**TGFB1I1 (Transforming growth factor beta 1 induced transcript 1), Equus caballus**

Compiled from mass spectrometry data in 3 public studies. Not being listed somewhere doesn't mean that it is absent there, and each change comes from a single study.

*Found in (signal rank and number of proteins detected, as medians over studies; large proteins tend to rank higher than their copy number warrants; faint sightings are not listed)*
myofibroblasts	#610 of 3200 (1 study)
common digital extensor tendon	#960 of 3800 (1 study)
superficial digital flexor tendon	#1100 of 4600 (1 study)
deep digital flexor tendon	#1000 of 3900 (1 study)
right atrium	#3200 of 4800 (1 study)